## Lpcat3 Lysophospholipid acyltransferase 5 in Rattus norvegicus

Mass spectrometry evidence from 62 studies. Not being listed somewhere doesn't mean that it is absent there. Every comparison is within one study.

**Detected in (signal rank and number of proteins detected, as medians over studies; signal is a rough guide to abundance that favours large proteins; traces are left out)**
• blood [no. 300 of 1400 (1 study)]
• NR8383 cells [no. 520 of 3700 (2 studies, 460 to 580)]
• NR8383 macrophages [no. 400 of 1300 (1 study)]
• lung [no. 920 of 5100 (3 studies, 910 to 2900)]
• biotube graft [no. 540 of 1600 (1 study)]
• spermatids [no. 970 of 4200 (1 study)]
• spermatocytes [no. 1000 of 4300 (1 study)]
• atrial cardiomyocytes [no. 1100 of 4400 (1 study)]
• prostate [no. 1100 of 3900 (1 study)]
• INS-1E cells [no. 1400 of 6300 (2 studies, 1300 to 1500)]
• kidney tubules [no. 1500 of 5900 (1 study)]
• INS-1 832/13 cells [no. 1200 of 3200 (1 study)]
• bone marrow mesenchymal stromal cells [no. 1800 of 7300 (1 study)]
• Sertoli cells [no. 1400 of 4400 (1 study)]
• R28 cells [no. 1500 of 4200 (1 study)]
• glomerulus [no. 1800 of 6200 (1 study)]
• testis [no. 1200 of 3000 (4 studies, 1200 to 1900)]
• spleen [no. 1300 of 2600 (1 study)]
• heart left ventricle [no. 1500 of 3300 (4 studies, 1200 to 2200)]
• skeletal muscle [no. 1600 of 3400 (1 study)]
• RCS cells [no. 1600 of 3400 (1 study)]
• liver [no. 1700 of 3500 (10 studies, middle half 1500 to 2000)]
• kidney [no. 2300 of 6200 (4 studies, 1700 to 4700)]
• submandibular gland [no. 2000 of 4700 (1 study)]
• primary hepatocytes [no. 1400 of 2200 (1 study)]
• heart [no. 2000 of 4600 (5 studies, 1100 to 2700)]
• left ventricle [no. 2300 of 5400 (1 study)]
• cultured neuronal cells [no. 2600 of 6300 (1 study)]
• PC12 cells [no. 2000 of 3600 (1 study)]
• cardiac fibroblasts [no. 1800 of 2800 (1 study)]
• spinal cord [no. 2500 of 5500 (4 studies, 1200 to 4400)]
• cardiomyocytes [no. 2400 of 4200 (2 studies, 1900 to 2900)]
• trigeminal ganglion [no. 2600 of 4800 (1 study)]
• lateral septum [no. 2400 of 3800 (1 study)]
• astrocytes [no. 2500 of 3700 (1 study)]
• right ventricle [no. 3300 of 5300 (1 study)]
• hippocampus [no. 3900 of 6800 (4 studies, 3200 to 4700)]
• right atrium [no. 3700 of 5700 (1 study)]
• left atrium [no. 3700 of 5600 (1 study)]
• neurointermediate lobe of pituitary [no. 4500 of 7300 (2 studies, 3800 to 5300)]

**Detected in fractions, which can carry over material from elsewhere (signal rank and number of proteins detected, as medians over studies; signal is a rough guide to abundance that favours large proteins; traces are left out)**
• INS-1E cells, membranes [no. 570 of 9300 (1 study)]
• liver, microsomes [no. 760 of 5400 (1 study)]
• L6 myoblasts, membranes [no. 1400 of 6200 (1 study)]
• INS-1E cells, nucleus [no. 2400 of 9300 (1 study)]

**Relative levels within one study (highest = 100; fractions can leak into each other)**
• lung 100, testis 68, spleen 64, liver 37, down to kidney 17
• skeletal muscle 100, testis 92, kidney 57, lung 44
• angiotumoroids 100, microvascular fragment spheroids 82, tumor cell spheroids 37
• fractions of INS-1E cells: membranes 100, whole 31, nucleus 18

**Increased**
• angiotumoroids of primary rat breast tumor cells co-cultured with adipose-derived microvascular fragments in low-attachment culture vs spheroids of primary rat breast tumor cells grown in low-attachment culture | angiotumoroid (tumor cells plus microvascular fragments) vs tumor cell spheroid | 2.6-fold (n=4)
• colonic epithelial cells isolated from male Wistar Munich rats | bile acid diet (1% w/w, 10 days) vs control diet | 1.4-fold (n=5)

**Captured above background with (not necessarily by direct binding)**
• streptavidin pull-downs of pacSph-labelled sphingolipid-protein complexes from Sgpl1-knockout rat Ins1E cells | UV crosslinking vs no UV, after pacSph labelling | 4.3-fold (n=4, technical repeats)

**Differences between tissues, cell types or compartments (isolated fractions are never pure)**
• Rattus norvegicus INS-1E cells | membrane fraction vs total lysate | 2.5-fold higher (n=3)
• Rattus norvegicus INS-1E cells | nucleus vs total lysate | 1.9-fold lower (n=3)
• Rattus norvegicus | kidney vs lung | 5.2-fold lower (n=8, technical repeats)
• heart tissue of rats | left atrium vs left ventricle | 2.7-fold lower (n=3)
• Rattus norvegicus | skeletal muscle vs heart | 5-fold lower (n=8, technical repeats)
• Rattus norvegicus | leg muscle vs kidney | 1.9-fold higher (n=4)
• Rattus norvegicus | testis vs kidney | 1.6-fold higher (n=4)